**ATP synthase subunit E (BT_1301), Bacteroides thetaiotaomicron**

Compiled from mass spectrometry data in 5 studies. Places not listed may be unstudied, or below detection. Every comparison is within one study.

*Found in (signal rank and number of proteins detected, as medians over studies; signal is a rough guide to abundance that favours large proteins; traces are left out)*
• cultured cells	rank 290 of 1900 (4 studies, 190 to 820)
• cultured cells (Bacteroides thetaiotaomicron with Agathobacter rectalis)	rank 410 of 2000 (1 study)

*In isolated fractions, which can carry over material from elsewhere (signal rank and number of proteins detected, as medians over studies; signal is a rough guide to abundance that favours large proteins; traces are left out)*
• cultured cells, membranes	rank 400 of 3200 (1 study)

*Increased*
• egg-white protein vs glucose as sole carbon source, in Bacteroides thetaiotaomicron VPI-5482 cultures in minimal medium: 3.2x (n=3)
• mucin vs glucose as sole carbon source, in Bacteroides thetaiotaomicron VPI-5482 cultures in minimal medium: 3.7x (n=3)
• soy protein vs glucose as sole carbon source, in Bacteroides thetaiotaomicron VPI-5482 cultures in minimal medium: 3.6x (n=3)